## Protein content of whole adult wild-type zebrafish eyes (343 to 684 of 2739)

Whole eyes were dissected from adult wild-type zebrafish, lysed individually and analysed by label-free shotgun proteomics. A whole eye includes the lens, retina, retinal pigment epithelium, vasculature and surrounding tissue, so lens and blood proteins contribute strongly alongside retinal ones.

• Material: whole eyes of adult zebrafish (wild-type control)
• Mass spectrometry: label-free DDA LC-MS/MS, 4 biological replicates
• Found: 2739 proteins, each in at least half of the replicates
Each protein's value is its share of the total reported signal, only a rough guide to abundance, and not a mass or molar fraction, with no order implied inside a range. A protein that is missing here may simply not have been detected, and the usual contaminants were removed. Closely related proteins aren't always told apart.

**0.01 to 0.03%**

| gene | protein |
| --- | --- |
| A0A2R8PVJ3 | WD repeat domain 1 |
| A0A2R8Q6P3 | Ig-like domain-containing protein |
| aars1 | Alanine--tRNA ligase |
| acaa2 | Acetyl-CoA acyltransferase 2 |
| aclya | ATP-citrate synthase |
| actn1 | Alpha-actinin cytoskeletal isoform |
| adh5 | S-(hydroxymethyl)glutathione dehydrogenase |
| akap12b | A kinase (PRKA) anchor protein 12b |
| aldh2.2 | Aldehyde dehydrogenase 2 family member, tandem duplicate 2 |
| aldh6a1 | Aldehyde dehydrogenase 6 family, member A1 |
| anxa11b | Annexin |
| anxa1c | Annexin |
| ap2a1 | AP-2 complex subunit alpha |
| ap2b1 | AP complex subunit beta |
| apobb.2 | Apolipoprotein Bb, tandem duplicate 2 |
| apoc2 | Apolipoprotein C-II |
| apoda.1 | Apolipoprotein D |
| apom | Apolipoprotein M |
| arl3b | ADP ribosylation factor-like GTPase 3b |
| ass1 | Argininosuccinate synthase |
| atp1a1b | Sodium/potassium-transporting ATPase subunit alpha |
| atp1b1a | Sodium/potassium-transporting ATPase subunit beta |
| atp1b2b | Sodium/potassium-transporting ATPase subunit beta |
| atp1b3b | Sodium/potassium-transporting ATPase subunit beta |
| atp2b3b | Calcium-transporting ATPase |
| atp5l | ATP synthase subunit |
| atp5md | ATP synthase membrane subunit DAPIT |
| atp5meb | ATP synthase subunit e, mitochondrial |
| atp5mf | ATP synthase membrane subunit f |
| atp5pb | ATP synthase F(0) complex subunit B1, mitochondrial |
| atp6v0a1a | V-type proton ATPase subunit a |
| atp6v0d1 | V-type proton ATPase subunit d 1 |
| atp6v1c1a | V-type proton ATPase subunit C 1-A |
| atp6v1e1b | ATPase H+-transporting V1 subunit E1b |
| atp6v1g1 | V-type proton ATPase subunit G |
| atp6v1h | V-type proton ATPase subunit H |
| basp1 | Brain acid soluble protein 1 homolog |
| bcat2 | Branched-chain-amino-acid aminotransferase |
| blvrb | Biliverdin reductase B |
| cabin1 | Calcineurin-binding protein 1 |
| calb2b | Calretinin |
| calr | Calreticulin |
| camk2g1 | Calcium/calmodulin-dependent protein kinase |
| cand1 | Cullin-associated and neddylation-dissociated 1 |
| capn12 | Calpain 12 |
| capn2a | Calpain 2, (m/II) large subunit a |
| capn2b | Calpain 2, (m/II) large subunit b |
| cavin2b | Caveolae-associated protein 2b |
| cbr1l | Carbonyl reductase 1-like |
| cct2 | Chaperonin-containing TCP1, subunit 2 (beta) |
| cct3 | T-complex protein 1 subunit gamma |
| cct4 | T-complex protein 1 subunit delta |
| cct5 | Chaperonin-containing TCP1, subunit 5 (epsilon) |
| cct6a | Chaperonin-containing TCP1, subunit 6A (zeta 1) |
| cct7 | T-complex protein 1 subunit eta |
| cct8 | CCT-theta |
| ces2a | Carboxylic ester hydrolase |
| ckmt1 | Creatine kinase |
| clgn | Calmegin |
| cltca | Clathrin heavy chain |
| cndp2 | Carnosine dipeptidase 2 |
| col12a1a | Collagen, type XII, alpha 1a |
| col28a1a | Collagen type XXVIII alpha 1 a |
| cox4i2 | Cytochrome c oxidase subunit 4I2 |
| cox5aa | Cytochrome c oxidase polypeptide Va |
| cox6b2 | Cytochrome c oxidase subunit |
| cox6c | Cytochrome c oxidase subunit 6C |
| cplx4a | Complexin 4a |
| cpne1 | Copine I |
| crabp1a | Cellular retinoic acid-binding protein 1 |
| crmp1 | Collapsin response mediator protein 1 |
| crp2 | Pentaxin |
| cryba1b | Crystallin, beta A1b |
| crybb1l3 | Crystallin, beta B1,-like 3 |
| crybgx | BetagammaX-crystallin |
| ctnna1 | Catenin alpha-1 |
| ctsd | Cathepsin D |
| cyc | Cytochrome c |
| cyc1 | Cytochrome c-1 |
| dbi | Diazepam-binding inhibitor (GABA receptor modulator, acyl-CoA binding protein) |
| dcn | Decorin |
| dctn2 | Dynactin subunit 2 |
| dgkaa | Diacylglycerol kinase |
| dlat | Acetyltransferase component of pyruvate dehydrogenase complex |
| dldh | Dihydrolipoyl dehydrogenase |
| dlst | Dihydrolipoyllysine-residue succinyltransferase component of 2-oxoglutarate dehydrogenase complex, mitochondrial |
| dpysl2b | Dihydropyrimidinase-related protein 2 |
| dpysl4 | Dihydropyrimidinase-like 4 |
| dpysl5a | Collapsin response mediator protein 5.1 |
| dync1h1 | Dynein, cytoplasmic 1, heavy chain 1 |
| dynll1 | Dynein light chain |
| E7FDX0 | PWWP domain-containing protein |
| echs1 | Enoyl CoA hydratase, short chain, 1, mitochondrial |
| eef1b2 | Elongation factor 1-beta |
| eef1db | Elongation factor-1, delta, b |
| eef1g | Elongation factor 1-gamma |
| efhd2 | EF-hand domain family, member D2 |
| eif4a1a | RNA helicase |
| eif5a | Eukaryotic translation initiation factor 5A-1 |
| eif5a2 | Eukaryotic translation initiation factor 5A |
| eml2 | EMAP-like 2 |
| epb41a |  |
| epd | Ependymin |
| f2 | Activation peptide fragment 1 |
| fabp3 | Fatty acid-binding protein 3, muscle and heart |
| fgg | Fgg protein |
| fkbp1aa | Peptidylprolyl isomerase |
| flj13639 |  |
| flot1b | Flotillin |
| flot2a | Flotillin-2a |
| fmoda | Fibromodulin |
| fubp1 | Far upstream element (FUSE)-binding protein 1 |
| gapdh | Glyceraldehyde-3-phosphate dehydrogenase |
| gdi1 | Rab GDP dissociation inhibitor |
| gfap | Glial fibrillary acidic protein |
| glo1 | Lactoylglutathione lyase |
| glrx3 | Glutaredoxin 3 |
| glula | Glutamine synthetase |
| gmfb | Glia maturation factor |
| gnao1a | Guanine nucleotide-binding protein (G protein), alpha-activating activity polypeptide O, a |
| gnb5b | Guanine nucleotide-binding protein subunit beta-5b |
| gpx4b | Glutathione peroxidase |
| gsta.1 | Glutathione transferase |
| hadh | Hydroxyacyl-CoA dehydrogenase |
| hadhab | Enoyl-CoA hydratase |
| hint1 | Histidine triad nucleotide-binding protein 1 |
| hist1h2a11 | Histone H2A |
| histh1l1 | Histone H1 like |
| hk1 | Hexokinase |
| hmgb1a | High mobility group box 1a |
| hmgb2b | High mobility group box 2b |
| hmgb3a | High mobility group box 3a |
| hmgn7 | Uncharacterized protein |
| hnrnpa0l | Heterogeneous nuclear ribonucleoprotein A0,-like |
| hnrnpaba | Heterogeneous nuclear ribonucleoprotein A/B |
| hnrnpabb | Heterogeneous nuclear ribonucleoprotein A/Bb |
| hnrnpd | Heterogeneous nuclear ribonucleoprotein D |
| hnrnpdl | Heterogeneous nuclear ribonucleoprotein D-like |
| hnrnpr | Heterogeneous nuclear ribonucleoprotein R |
| hnrpkl | Heterogeneous nuclear ribonucleoprotein K |
| hp1bp3 | Heterochromatin protein 1-binding protein 3 |
| hsp90b1 | Chaperone protein GP96 |
| hspa12a | Heat shock protein 12A |
| hspe1 | Heat shock 10 protein 1 |
| ilf2 | Interleukin enhancer-binding factor 2 homolog |
| ilf3b | Interleukin enhancer-binding factor 3b |
| jac8 | Jacalin 8 |
| kpnb1 | Karyopherin (importin) beta 1 |
| ktn1 | Kinectin 1 |
| lasp1 | LIM and SH3 domain protein 1 |
| lcp1 | Plastin-2 |
| ldhbb | L-lactate dehydrogenase B-B chain |
| leg1.2 | Liver-enriched gene 1, tandem duplicate 2 |
| leg1a | Protein leg1a |
| lin7c | Protein lin-7 homolog |
| lmnb1 | Lamin B1 |
| LOC100001114 | Microtubule-associated protein |
| loc564660 | Aerolysin-like |
| lypla2 | Lysophospholipase 2 |
| map4l | Microtubule-associated protein |
| mapre3b | Microtubule-associated protein, RP/EB family, member 3b |
| me2 | Malic enzyme |
| micos13 | MICOS complex subunit MIC13 |
| mipa | Aquaporin-0a |
| mpp6b | Membrane protein, palmitoylated 6b (MAGUK p55 subfamily member 6) |
| mtap | S-methyl-5'-thioadenosine phosphorylase |
| mtpn | Myotrophin |
| myh10 | Myosin, heavy chain 10, non-muscle |
| myhz1.1 | Myosin, heavy polypeptide 1.1, skeletal muscle |
| myl12.1 | Myosin, light chain 12, genome duplicate 1 |
| mylz3 | Fast skeletal muscle myosin light polypeptide 3 |
| naca | Nascent polypeptide-associated complex subunit alpha |
| nampt1 | Nicotinamide phosphoribosyltransferase |
| nap1l1 | Nap1l1 protein |
| napbb | N-ethylmaleimide-sensitive factor attachment protein, beta b |
| ncl | Nucleolin |
| ndrg2 | Protein NDRG2 |
| ndrg4 | NDRG family member 4 |
| ndufa10 | NADH dehydrogenase [ubiquinone] 1 alpha subcomplex subunit 10, mitochondrial |
| ndufa4l | NADH dehydrogenase (Ubiquinone) 1 alpha subcomplex 4, like |
| ndufa8 | NADH dehydrogenase [ubiquinone] 1 alpha subcomplex subunit 8 |
| ndufa9a | NADH:ubiquinone oxidoreductase subunit A9a |
| ndufab1a | Acyl carrier protein |
| ndufs3 | Complex I-30kD |
| ndufv1 | NADH dehydrogenase [ubiquinone] flavoprotein 1, mitochondrial |
| nfasca | Neurofascin homolog (chicken) a |
| nme3 | Nucleoside diphosphate kinase |
| opn1lw2 | Red-sensitive opsin-2 |
| opn1mw1 | Green-sensitive opsin-1 |
| opn1sw2 | Opsin-1, short-wave-sensitive 2 |
| pabpc1a | Polyadenylate-binding protein 1A |
| pacsin1a | Protein kinase C and casein kinase substrate in neurons 1a |
| park7 | Parkinson disease protein 7 homolog |
| pdca | Phosducin a |
| pdcb | Phosducin b |
| pdcd6ip | Programmed cell death 6-interacting protein |
| pdha1a | Pyruvate dehydrogenase E1 component subunit alpha |
| pdha1b | Pyruvate dehydrogenase E1 component subunit alpha |
| pdlim1 | PDZ and LIM domain 1 (elfin) |
| pfkpb | ATP-dependent 6-phosphofructokinase |
| pfn1 | Profilin |
| pfn2 | Profilin |
| pfn2l | Profilin |
| pgd | 6-phosphogluconate dehydrogenase, decarboxylating |
| phb | Prohibitin |
| pleca | Plectin a |
| plecb | Plectin b |
| pls3 | Plastin-3 |
| postnb | Periostin |
| ppa1a | Inorganic diphosphatase |
| ppl | Periplakin |
| ppp3r1b | Protein phosphatase 3 (formerly 2B), regulatory s1ubunit B, alpha isoform, b |
| prep | Post-proline cleaving enzyme |
| prkar2aa | Protein kinase, cAMP-dependent, regulatory, type II, alpha A |
| psma1 | Proteasome subunit alpha type |
| psma5 | Proteasome subunit alpha type |
| psmb1 | Proteasome subunit beta type-1 |
| psmc1a | Proteasome (Prosome, macropain) 26S subunit, ATPase, 1a |
| psmc2 | 26S proteasome AAA-ATPase subunit RPT1 |
| psmc3 | Proteasome 26S subunit, ATPase 3 |
| psmd1 | 26S proteasome non-ATPase regulatory subunit 1 |
| psmd11a | 26S proteasome non-ATPase regulatory subunit 11A |
| ptgdsb.1 | Lipocalin-type prostaglandin D synthase-like protein |
| pvalb3 | Parvalbumin 3 |
| pygma | Alpha-1,4 glucan phosphorylase |
| rab11ba | RAB11B, member RAS oncogene family, a |
| rab1ab | RAB1A, member RAS oncogene family |
| ranbp1 | RAN-binding protein 1 |
| rap1b | Ras-related protein Rap-1b |
| rassf4a | Ras association domain family member 4 |
| rbbp4 | Histone-binding protein RBBP4 |
| rbm4.3 | RNA-binding motif protein 4.3 |
| rbp5 | Retinol-binding protein 1a, cellular |
| rgs9a | Regulator of G protein-signaling 9a |
| rida | 2-iminobutanoate/2-iminopropanoate deaminase |
| rpl10a | Large ribosomal subunit protein uL1 |
| rpl11 | 60S ribosomal protein L11 |
| rpl12 | 60S ribosomal protein L12 |
| rpl17 | 60S ribosomal protein L17 |
| rpl21 | 60S ribosomal protein L21 |
| rpl22 | Ribosomal protein L22 |
| rpl23a | Ribosomal protein L23a |
| rpl3 | Ribosomal protein L3 |
| rpl31 | 60S ribosomal protein L31 |
| rpl5b | Ribosomal protein L5b |
| rpl6 | 60S ribosomal protein L6 |
| rpl7 | Ribosomal protein L7 |
| rpl7a | 60S ribosomal protein L7a |
| rplp0 | Large ribosomal subunit protein uL10 |
| rplp2 | Ribosomal protein, large P2 |
| rplp2l | Ribosomal protein, large P2,-like |
| rps12 | 40S ribosomal protein S12 |
| rps19 | 40S ribosomal protein S19 |
| rps3a | Small ribosomal subunit protein eS1 |
| rps4x | Small ribosomal subunit protein eS4 |
| rps5 | Ribosomal protein S5 |
| rpsa | Small ribosomal subunit protein uS2 |
| rtn1a | Reticulon |
| rtn4a | Reticulon |
| s100v2 | S100 calcium-binding protein V2 |
| sagb | S-antigen |
| sdha | Succinate dehydrogenase [ubiquinone] flavoprotein subunit, mitochondrial |
| sdhb | Succinate dehydrogenase [ubiquinone] iron-sulfur subunit, mitochondrial |
| sept2 | Septin 2 |
| sept6 | Septin 6 |
| sept7a | Septin-7 |
| serpinb14 | Serpin peptidase inhibitor, clade B (ovalbumin), member 14 |
| seta | SET nuclear proto-oncogene a |
| sh3gl2a | SH3 domain-containing GRB2-like 2a, endophilin A1 |
| si:ch1073-469d17.2 |  |
| si:ch211-103n10.5 |  |
| si:ch211-114n24.6 | Tubulin alpha chain |
| si:ch211-140m22.7 | ATP synthase peripheral stalk subunit F6 |
| si:ch73-18b11.1 |  |
| si:dkey-151j17.4 | Si:dkey-151j17.4 |
| si:dkey-164f24.2 | Si:dkey-164f24.2 |
| si:dkey-191g9.5 | Si:dkey-191g9.5 |
| si:dkey-238o13.4 | Si:dkey-238o13.4 |
| si:dkey-276j7.1 | Si:dkey-276j7.1 |
| si:dkeyp-77h1.4 | Si:dkeyp-77h1.4 |
| slc1a2b | Amino acid transporter |
| slc25a3a | Solute carrier family 25 (Mitochondrial carrier phosphate carrier), member 3, like |
| slc2a1a | Facilitated glucose transporter 1 |
| slc4a1a | Anion exchange protein |
| slmapb | Sarcolemma-associated protein b |
| sncb | Beta-synuclein |
| sod2 | Superoxide dismutase |
| srsf6a | Serine and arginine-rich-splicing factor 6a |
| ssb | Sjogren syndrome antigen B (Autoantigen La) |
| st13 | ST13 Hsp70-interacting protein |
| stip1 | Stress-induced phosphoprotein 1 |
| stmn1b | Stathmin |
| stxbp1b | Syntaxin-binding protein 1b |
| sub1a | Activated RNA polymerase II transcriptional coactivator p15 |
| sub1b | Activated RNA polymerase II transcriptional coactivator p15 |
| sucla2 | Succinate--CoA ligase |
| suclg1 | Succinate--CoA ligase |
| syt2a | Synaptotagmin IIa |
| syt5a | Synaptotagmin Va |
| tagln2 | Transgelin |
| tardbpl | TAR DNA-binding protein 43 |
| tcp1 | CCT-alpha |
| thop1 | Thimet oligopeptidase 1 |
| tmod2 | Tropomodulin 2 |
| tmpob | Thymopoietin b |
| tmsb1 | Thymosin beta |
| tpd52 | Si:ch211-203l9.2 |
| tpi1a | Triosephosphate isomerase A |
| tpm1 | Tropomyosin 1 (alpha) |
| tpm4a | Tropomyosin 4 |
| tuba2 | Tubulin alpha chain |
| tuba8l2 | Tubulin alpha chain |
| tuba8l3 | Tubulin alpha chain |
| tubb4bl | Tubulin beta chain |
| tubb5 | Tubulin beta chain |
| txn | Thioredoxin |
| u2af2b | U2 snRNP auxiliary factor large subunit |
| uchl1 | Ubiquitin carboxyl-terminal hydrolase |
| uqcrb | Cytochrome b-c1 complex subunit 7 |
| uqcrc1 | Ubiquinol-cytochrome c reductase core protein 1 |
| uqcrc2a | Ubiquinol-cytochrome c reductase core protein 2a |
| uqcrfs1 | Cytochrome b-c1 complex subunit Rieske, mitochondrial |
| usp5 | Ubiquitin carboxyl-terminal hydrolase |
| usp7 | Ubiquitin carboxyl-terminal hydrolase 7 |
| vapal | Vesicle-associated membrane protein-associated protein A |
| vclb | Metavinculin |
| vil1 | Villin-1 |
| viml | Vimentin-like |
| vsnl1b | Visinin-like protein 1 |
| vtg5 | Phosvitin |
| vtg6 | Phosvitin |
| xirp2a | Xin actin-binding repeat-containing 2a |
| yjefn3 | YjeF N-terminal domain-containing 3 |
| zgc:100918 | Ras-related protein rab7-like |
| zgc:112265 |  |
| zgc:114188 | 40S ribosomal protein S17 |
| zgc:123103 | Zgc:123103 |
| zgc:152830 |  |
| zgc:153846 | Uncharacterized protein LOC767711 |
| zgc:163040 | Histone H4 |
| zgc:56235 | Voltage-dependent anion-selective channel protein 3 |
| zgc:86599 | Cytochrome c oxidase polypeptide Vb |